ATP8A1 (Phospholipid-transporting ATPase), Macaca fascicularis

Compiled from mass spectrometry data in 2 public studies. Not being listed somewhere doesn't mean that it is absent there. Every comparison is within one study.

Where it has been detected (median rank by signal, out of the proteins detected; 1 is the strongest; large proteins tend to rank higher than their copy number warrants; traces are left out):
cerebral cortex | #680 of 5300 (1 study)
spinal cord | #790 of 5200 (1 study)

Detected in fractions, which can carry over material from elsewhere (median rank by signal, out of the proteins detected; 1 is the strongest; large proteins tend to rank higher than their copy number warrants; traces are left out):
cerebral cortex, synaptosomes | #670 of 7900 (1 study)